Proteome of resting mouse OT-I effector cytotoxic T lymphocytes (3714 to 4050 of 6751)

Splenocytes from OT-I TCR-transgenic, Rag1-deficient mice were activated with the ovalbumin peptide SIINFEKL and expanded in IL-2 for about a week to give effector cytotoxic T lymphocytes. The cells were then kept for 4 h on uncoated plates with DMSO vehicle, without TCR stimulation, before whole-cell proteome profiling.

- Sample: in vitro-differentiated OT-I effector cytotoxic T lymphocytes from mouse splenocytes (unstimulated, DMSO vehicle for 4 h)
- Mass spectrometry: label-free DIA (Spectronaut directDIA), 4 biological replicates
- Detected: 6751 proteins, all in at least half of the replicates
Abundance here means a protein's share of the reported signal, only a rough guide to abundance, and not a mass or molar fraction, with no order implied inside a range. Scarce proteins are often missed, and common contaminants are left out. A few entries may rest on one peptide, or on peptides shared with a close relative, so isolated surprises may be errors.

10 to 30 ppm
Branched-chain alpha-ketoacid dehydrogenase kinase (Bckdk); T-cell-specific surface glycoprotein CD28 (Cd28); Chromosome alignment-maintaining phosphoprotein 1 (Champ1); Cyclic AMP-responsive element-binding protein 1 (Creb1); Exocyst complex component 7 (Exoc7); Mevalonate kinase (Mvk); ORC ubiquitin ligase 1 (Obi1); E3 ubiquitin-protein ligase RING1 (Ring1); Serine/threonine-protein kinase SIK3 (Sik3); Nonsense-mediated mRNA decay factor SMG7 (Smg7).

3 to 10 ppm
5'-nucleotidase domain-containing 2 (A0A2I3BR81); L-aminoadipate-semialdehyde dehydrogenase-phosphopantetheinyl transferase (Aasdhppt); ATP-dependent translocase ABCB1 (Abcb1a); BRISC complex subunit Abraxas 2 (Abraxas2); Disintegrin and metalloproteinase domain-containing protein 10 (Adam10); Adenylosuccinate synthetase isozyme 1 (Adss1); Zinc finger protein AEBP2 (Aebp2); Arf-GAP domain and FG repeat-containing protein 2 (Agfg2); 1-acyl-sn-glycerol-3-phosphate acyltransferase alpha (Agpat1); Activator of 90 kDa heat shock protein ATPase homolog 2 (Ahsa2); Interferon-inducible protein AIM2 (Aim2); A-kinase anchor protein 10, mitochondrial (Akap10); A-kinase anchor protein 9 (Akap9); E3 ubiquitin-protein ligase AMFR (Amfr); Annexin A3 (Anxa3); ATPase family AAA domain-containing protein 5 (Atad5); Activating transcription factor 7-interacting protein 1 (Atf7ip); Cysteine protease ATG4B (Atg4b); Serine-protein kinase ATM (Atm); ATPase inhibitor, mitochondrial (Atp5if1); Renin receptor (Atp6ap2); V-type proton ATPase 116 kDa subunit a 2 (Atp6v0a2); V-type proton ATPase subunit F (Atp6v1f); Ataxin-2 (Atxn2); Late secretory pathway protein AVL9 homolog (Avl9); Ppfia1 protein (B2RXQ2); BAG family molecular chaperone regulator 1 (Bag1); B-cell CLL/lymphoma 7 protein family member B (Bcl7b).
B-cell CLL/lymphoma 7 protein family member C (Bcl7c); Breakpoint cluster region protein (Bcr); Baculoviral IAP repeat-containing protein 5 (Birc5); UPF0696 protein C11orf68 homolog (Bles03); Bromodomain-containing protein 1 (Brd1); 18S rRNA (guanine-N(7))-methyltransferase (Bud23); Splicing factor Cactin (Cactin); Capping protein, Arp2/3 and myosin-I linker protein 2 (Carmil2); Coiled-coil domain-containing protein 134 (Ccdc134); Coiled-coil domain-containing protein 137 (Ccdc137); Coiled-coil domain-containing protein 43 (Ccdc43); Coiled-coil domain-containing protein 50 (Ccdc50); Coiled-coil domain-containing protein 93 (Ccdc93); Codanin-1 (Cdan1); Cell division cycle protein 27 homolog (Cdc27); Cell division cycle-associated protein 2 (Cdca2); Cell division cycle-associated 7-like protein (Cdca7l); Cyclin-dependent kinase 13 (Cdk13); Cerebral dopamine neurotrophic factor (Cdnf); Centromere protein C (Cenpc); Centrosomal protein of 85 kDa (Cep85); Cilia- and flagella-associated protein 36 (Cfap36); Cilia- and flagella-associated protein 44 (Cfap44); Mitochondrial intermembrane space import and assembly protein 40 (Chchd4); Charged multivesicular body protein 1a (Chmp1a); Muscarinic acetylcholine receptor M1 (Chrm1); Cytokine-inducible SH2-containing protein (Cish); Protein CLEC16A (Clec16a).
Dual specificity protein kinase CLK1 (Clk1); COX assembly mitochondrial protein homolog (Cmc1); Conserved oligomeric Golgi complex subunit 8 (Cog8); Coilin (Coil); COMM domain-containing protein 5 (Commd5); Catechol O-methyltransferase domain-containing protein 1 (Comtd1); Heme A synthase COX15 (Cox15); Cytokine receptor-like factor 2 (Crlf2); Quinone oxidoreductase (Cryz); Di-N-acetylchitobiase (Ctbs); Cytotoxic T-lymphocyte protein 4 (Ctla4); Cullin-4A (Cul4a); CXXC-type zinc finger protein 1 (Cxxc1); NADH-cytochrome b5 reductase 1 (Cyb5r1); Cytochrome b-245 light chain (Cyba); Cytohesin-1 (Cyth1); DDRGK domain-containing protein 1 (Ddrgk1); DEAD (Asp-Glu-Ala-Asp) box polypeptide 19b (Ddx19b); ATP-dependent RNA helicase DDX3Y (Ddx3y); Desmin (Des); Microprocessor complex subunit DGCR8 (Dgcr8); Trans-1,2-dihydrobenzene-1,2-diol dehydrogenase (Dhdh); Diablo IAP-binding mitochondrial protein (Diablo); Protein diaphanous homolog 3 (Diaph3); Endoribonuclease Dicer (Dicer1); Disks large-associated protein 4 (Dlgap4); DnaJ homolog subfamily A member 4 (Dnaja4); DnaJ homolog subfamily C member 21 (Dnajc21).
2-(3-amino-3-carboxypropyl)histidine synthase subunit 2 (Dph2); Diphthine methyl ester synthase (Dph5); Protein C-mannosyl-transferase DPY19L1 (Dpy19l1); Segment polarity protein dishevelled homolog DVL-2 (Dvl2); EEF1A lysine methyltransferase 1 (Eef1akmt1); EH domain-binding protein 1-like protein 1 (Ehbp1l1); Peroxisomal bifunctional enzyme (Ehhadh); Elongator complex protein 4 (Elp4); Enkurin (Enkur); Ectonucleoside triphosphate diphosphohydrolase 1 (Entpd1); E1A-binding protein p400 (Ep400); DNA repair endonuclease XPF (Ercc4); Transcription factor ETV6 (Etv6); Protein EURL homolog (Eurl); Acyl-CoA (8-3)-desaturase (Fads1); Protein FAM76B (Fam76b); Family with sequence similarity 98, member C (Fam98c); FHF complex subunit HOOK interacting protein 2A (Fhip2a); 40S small subunit processome assembly factor 1 (Fsaf1); Polypeptide N-acetylgalactosaminyltransferase 12 (Galnt12); Polypeptide N-acetylgalactosaminyltransferase 6 (Galnt6); Glutamine amidotransferase-like class 1 domain-containing protein 1 (Gatd1); Glutaryl-CoA dehydrogenase, mitochondrial (Gcdh); PDZ domain-containing protein GIPC1 (Gipc1); mRNA export factor GLE1 (Gle1); Guanine nucleotide-binding protein subunit alpha-11 (Gna11); Guanine nucleotide-binding protein G(I)/G(S)/G(O) subunit gamma-5 (Gng5); Golgin subfamily A member 7 (Golga7).
Golgi SNAP receptor complex member 1 (Gosr1); Golgi SNAP receptor complex member 2 (Gosr2); G patch domain-containing protein 8 (Gpatch8); General transcription factor IIH subunit 4 (Gtf2h4); General transcription factor 3C polypeptide 2 (Gtf3c2); General transcription factor 3C polypeptide 4 (Gtf3c4); HAUS augmin-like complex subunit 3 (Haus3); Histone deacetylase 4 (Hdac4); HEAT repeat-containing protein 6 (Heatr6); Protein HEXIM1 (Hexim1); Protein Hook homolog 3 (Hook3); Putative hydroxypyruvate isomerase (Hyi); Interferon gamma receptor 1 (Ifngr1); Zinc finger protein Aiolos (Ikzf3); Interleukin-24 (Il24); Inositol 1,4,5-triphosphate receptor associated 2 (Irag2); Iron-sulfur cluster assembly 2 homolog, mitochondrial (Isca2); Janus kinase and microtubule-interacting protein 1 (Jakmip1); Bifunctional arginine demethylase and lysyl-hydroxylase JMJD6 (Jmjd6); Lysine-specific demethylase 2B (Kdm2b); Lysine-specific demethylase 4B (Kdm4b); Alpha-ketoglutarate dehydrogenase component 4 (Kgd4); Uncharacterized protein KIAA2013 (Kiaa2013); Kinesin-like protein KIF18B (Kif18b); Kinesin light chain 4 (Klc4); Serine beta-lactamase-like protein LACTB, mitochondrial (Lactb); Lysosomal-associated transmembrane protein 5 (Laptm5); Leucine carboxyl methyltransferase 1 (Lcmt1).
Lipid droplet-associated hydrolase (Ldah); LIM domain-binding protein 1 (Ldb1); RNA polymerase-associated protein LEO1 (Leo1); LIM domain kinase 2 (Limk2); Lysosomal acid lipase/cholesteryl ester hydrolase (Lipa); Lon protease homolog 2, peroxisomal (Lonp2); Lysophosphatidylcholine acyltransferase 1 (Lpcat1); Lysophospholipid acyltransferase LPCAT4 (Lpcat4); Leucine-rich repeat and calponin homology domain-containing protein 1 (Lrch1); Leucine-rich repeat-containing protein 57 (Lrrc57); Protein LSM14 homolog B (Lsm14b); LYR motif-containing protein 4 (Lyrm4); ADP-ribose glycohydrolase MACROD1 (Macrod1); Mannosyl-oligosaccharide 1,2-alpha-mannosidase IA (Man1a1); Endoplasmic reticulum mannosyl-oligosaccharide 1,2-alpha-mannosidase (Man1b1); Alpha-mannosidase 2x (Man2a2); Mitogen-activated protein kinase kinase kinase kinase 2 (Map4k2); Mediator of RNA polymerase II transcription subunit 12 (Med12); Mediator of RNA polymerase II transcription subunit 15 (Med15); Mediator of RNA polymerase II transcription subunit 16 (Med16); Mediator of RNA polymerase II transcription subunit 20 (Med20); Mediator of RNA polymerase II transcription subunit 24 (Med24); Mediator of RNA polymerase II transcription subunit 27 (Med27); Myocyte-specific enhancer factor 2D (Mef2d); Migration and invasion enhancer 1 (Mien1); MORF4 family-associated protein 1 (Mrfap1); Large ribosomal subunit protein uL14m (Mrpl14); Large ribosomal subunit protein uL16m (Mrpl16).
Large ribosomal subunit protein bL17m (Mrpl17); Small ribosomal subunit protein uS11m (Mrps11); Small ribosomal subunit protein uS14m (Mrps14); Small ribosomal subunit protein uS15m (Mrps15); Small ribosomal subunit protein uS17m (Mrps17); Small ribosomal subunit protein mS31 (Mrps31); ATP synthase F(0) complex subunit 8 (Mtatp8); Myotubularin-related protein 12 (Mtmr12); Phosphatidylinositol-3,5-bisphosphate 3-phosphatase MTMR3 (Mtmr3); Unconventional myosin-X (Myo10); N-alpha-acetyltransferase 11 (Naa11); Nuclear receptor corepressor 2 (Ncor2); Protein NDRG3 (Ndrg3); Protein arginine methyltransferase NDUFAF7, mitochondrial (Ndufaf7); NADH dehydrogenase [ubiquinone] 1 beta subcomplex subunit 6 (Ndufb6); Neudesin (Nenf); NF-kappa-B inhibitor beta (Nfkbib); Nuclear transcription factor Y subunit alpha (Nfya); Nuclear transcription factor Y subunit beta (Nfyb); U3 small nucleolar RNA-associated protein NOL7 (Nol7); Neurogenic locus notch homolog protein 1 (Notch1); Neurogenic locus notch homolog protein 2 (Notch2); Glucocorticoid receptor (Nr3c1); Kinetochore-associated protein NSL1 homolog (Nsl1); Protein odr-4 homolog (Odr4); Oxysterol-binding protein-related protein 3 (Osbpl3); Ubiquitin thioesterase otulin (Otulin); Protein mono-ADP-ribosyltransferase PARP3 (Parp3).
PCNA-associated factor (Pclaf); Pericentriolar material 1 protein (Pcm1); Choline-phosphate cytidylyltransferase A (Pcyt1a); Programmed cell death protein 2 (Pdcd2); Phosducin-like protein (Pdcl); cGMP-inhibited 3',5'-cyclic phosphodiesterase 3B (Pde3b); Profilin-3 (Pfn3); CDP-diacylglycerol--glycerol-3-phosphate 3-phosphatidyltransferase, mitochondrial (Pgs1); Histone lysine demethylase PHF8 (Phf8); Pleckstrin (Plek); DNA polymerase beta (Polb); DNA polymerase epsilon subunit 2 (Pole2); DNA-directed RNA polymerases I and III subunit RPAC2 (Polr1d); DNA-directed RNA polymerase II subunit RPB4 (Polr2d); DNA-directed RNA polymerases I, II, and III subunit RPABC5 (Polr2l); DNA-directed RNA polymerase subunit (Polr3a); Peptidyl-prolyl cis-trans isomerase C (Ppic); Protoporphyrinogen oxidase (Ppox); PRA1 family protein 2 (Praf2); cAMP-dependent protein kinase catalytic subunit alpha (Prkaca); Interferon-inducible double-stranded RNA-dependent protein kinase activator A (Prkra); Peroxiredoxin-like 2A (Prxl2a); 26S proteasome non-ATPase regulatory subunit 10 (Psmd10); PSME3-interacting protein (Psme3ip1); Pseudouridylate synthase PUS7L (Pus7l); Uncharacterized protein CXorf38 homolog (Q8C5K5); Uncharacterized protein C19orf47 homolog (Q8R3Y5); Sulfhydryl oxidase 2 (Qsox2).
Queuine tRNA-ribosyltransferase accessory subunit 2 (Qtrt2); Ras-related protein Rab-34 (Rab34); Ras-related protein Rab-5B (Rab5b); Rab GTPase-binding effector protein 1 (Rabep1); RalA-binding protein 1 (Ralbp1); Ral GTPase-activating protein subunit alpha-1 (Ralgapa1); Ras association domain-containing protein 1 (Rassf1); RNA-binding protein 38 (Rbm38); Serine/threonine-protein kinase RIO3 (Riok3); E3 ubiquitin-protein ligase RNF181 (Rnf181); Ribulose-phosphate 3-epimerase (Rpe); Active regulator of SIRT1 (Rps19bp1); Ribosomal protein S6 kinase alpha-4 (Rps6ka4); Ribosomal protein S6 kinase beta-1 (Rps6kb1); GTP-binding protein RAD (Rrad); Arginine/serine-rich coiled-coil protein 2 (Rsrc2); Histone deacetylase complex subunit SAP130 (Sap130); Serine--tRNA ligase, mitochondrial (Sars2); Secretory carrier-associated membrane protein 2 (Scamp2); Protein SCO2 homolog, mitochondrial (Sco2); Secernin-2 (Scrn2); Septin-10 (Septin10); Histone-lysine N-methyltransferase SETD1A (Setd1a); Splicing factor, suppressor of white-apricot homolog (Sfswap); Sphingosine-1-phosphate phosphatase 1 (Sgpp1); Paired amphipathic helix protein Sin3b (Sin3b); NAD-dependent protein deacetylase sirtuin-2 (Sirt2); NAD-dependent protein deacetylase sirtuin-7 (Sirt7).
Adenosine 3'-phospho 5'-phosphosulfate transporter 1 (Slc35b2); Sodium-coupled neutral amino acid symporter 2 (Slc38a2); Sodium bicarbonate cotransporter 3 (Slc4a7); Pre-mRNA-splicing factor SLU7 (Slu7); SWI/SNF-related matrix-associated actin-dependent regulator of chromatin subfamily A containing DEAD/H box 1 (Smarcad1); SWI/SNF-related matrix-associated actin-dependent regulator of chromatin subfamily D member 1 (Smarcd1); Nonsense-mediated mRNA decay factor SMG9 (Smg9); Histone-lysine N-methyltransferase SMYD3 (Smyd3); Synaptosomal-associated protein 23 (Snap23); Synaptosomal-associated protein 47 (Snap47); snRNA-activating protein complex subunit 4 (Snapc4); SNARE-associated protein Snapin (Snapin); Smad nuclear-interacting protein 1 (Snip1); Spastin (Spast); Protein SPT2 homolog (Spty2d1); Translocon-associated protein subunit beta (Ssr2); Signal transducing adapter molecule 2 (Stam2); AMSH-like protease (Stambpl1); Syntaxin-binding protein 3 (Stxbp3); Inactive C-alpha-formylglycine-generating enzyme 2 (Sumf2); Sulfite oxidase, mitochondrial (Suox); Surfeit locus protein 2 (Surf2); Pre-mRNA-splicing factor SYF2 (Syf2); Synaptojanin-1 (Synj1); Synergin gamma (Synrg); Synaptophysin-like protein 1 (Sypl1); TGF-beta-activated kinase 1 and MAP3K7-binding protein 1 (Tab1); Transcription initiation factor TFIID subunit 6 (Taf6).
Serine/threonine-protein kinase TAO1 (Taok1); TBC1 domain family member 10A (Tbc1d10a); TBC1 domain family member 8B (Tbc1d8b); Telomeric repeat-binding factor 2 (Terf2); Testis-expressed protein 30 (Tex30); Trimethylguanosine synthase (Tgs1); THO complex subunit 7 homolog (Thoc7); Mitochondrial import inner membrane translocase subunit Tim29 (Timm29); Bax inhibitor 1 (Tmbim6); DGAT1/2-independent enzyme synthesizing storage lipids (Tmem68); TATA element modulatory factor (Tmf1); Tumor necrosis factor (Tnf); Tumor necrosis factor alpha-induced protein 8-like protein 2 (Tnfaip8l2); EKC/KEOPS complex subunit Tprkb (Tprkb); TNF receptor-associated factor 2 (Traf2); TNF receptor-associated factor 6 (Traf6); Three-prime repair exonuclease 1 (Trex1); E3 ubiquitin-protein ligase TRIM21 (Trim21); U5 small nuclear ribonucleoprotein TSSC4 (Tssc4); Tetratricopeptide repeat protein 1 (Ttc1); Tubulin beta-1 chain (Tubb1); Tubulin epsilon chain (Tube1); S-adenosyl-L-methionine-dependent tRNA 4-demethylwyosine synthase TYW1 (Tyw1); Ubiquitin-conjugating enzyme E2 E2 (Ube2e2); Ubiquitin-conjugating enzyme E2 H (Ube2h); Ubiquitin-conjugating enzyme E2 Q2 (Ube2q2); E3 ubiquitin-protein ligase UBR1 (Ubr1); E3 ubiquitin-protein ligase UHRF2 (Uhrf2).
Vesicle transport protein USE1 (Use1); Ubiquitin carboxyl-terminal hydrolase 16 (Usp16); Ubiquitin carboxyl-terminal hydrolase 36 (Usp36); Ubiquitin carboxyl-terminal hydrolase 8 (Usp8); Vinculin (Vcl); Vacuolar protein sorting-associated protein 11 homolog (Vps11); Vacuolar protein sorting-associated protein 16 homolog (Vps16); Vam6/Vps39-like protein (Vps39); Vacuolar protein sorting-associated protein 53 homolog (Vps53); Serine/threonine-protein kinase VRK2 (Vrk2); Serine/threonine-protein kinase VRK3 (Vrk3); WASH complex subunit 1 (Washc1); Protein YIF1B (Yif1b); Zinc finger and BTB domain-containing protein 7A (Zbtb7a); Palmitoyltransferase ZDHHC20 (Zdhhc20); Zinc finger matrin-type protein 2 (Zmat2); Zinc finger protein 512 (Znf512); Protein zwilch homolog (Zwilch); Outer kinetochore KNL1 complex subunit ZWINT (Zwint).